## Arabidopsis thaliana At4g35905, Protein preY, mitochondrial

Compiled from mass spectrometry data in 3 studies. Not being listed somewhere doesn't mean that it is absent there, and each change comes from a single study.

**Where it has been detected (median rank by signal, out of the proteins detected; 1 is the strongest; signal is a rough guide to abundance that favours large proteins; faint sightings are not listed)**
- cultured cells — no. 1700 of 2800 (1 study)

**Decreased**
- nitrogen starvation vs control with nitrogen — Arabidopsis thaliana Col-0 plants — 1.7× (n=4)

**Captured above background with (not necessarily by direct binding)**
- MTF BirA mitochondrial pull-down vs wild-type control pull-down — streptavidin pull-downs of mitochondria from Arabidopsis thaliana root cell cultures — 3.3× (n=3)
- mRACE pull-down of MTF-labelled mitochondria vs wild-type negative control, root cultures — mRACE affinity purifications from Arabidopsis thaliana root cultures — 3.1× (n=3)